# CUL4B (Cullin 4B) in Chlorocebus sabaeus

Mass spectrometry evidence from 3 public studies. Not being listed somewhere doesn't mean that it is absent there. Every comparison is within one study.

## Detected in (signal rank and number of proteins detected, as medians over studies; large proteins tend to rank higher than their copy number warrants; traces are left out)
  Vero E6 cells	rank 1500 of 5100 (2 studies, 1300 to 1600)
  Vero E6 cells (Chlorocebus sabaeus with Severe acute respiratory syndrome coronavirus 2)	rank 1700 of 5200 (2 studies, 1300 to 2100)
  COS-7 cells	rank 2600 of 7900 (1 study)